# Caenorhabditis elegans spp-11, Saposin-like protein 11 [Q10018]

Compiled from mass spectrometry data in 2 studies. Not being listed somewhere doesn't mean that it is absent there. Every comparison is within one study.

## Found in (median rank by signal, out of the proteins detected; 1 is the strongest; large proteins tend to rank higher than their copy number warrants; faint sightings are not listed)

  dauer larva — rank 1600 of 3100 (1 study)

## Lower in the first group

  whole daf-2(e1370) mutant Caenorhabditis elegans larvae; L3 larvae (exiting dauer) vs dauer larvae: 60-fold (n=3)
  whole adult Caenorhabditis elegans worms fed E. coli HT115; adult day 12 vs adult day 2, both control RNAi: 2.4-fold (n=5)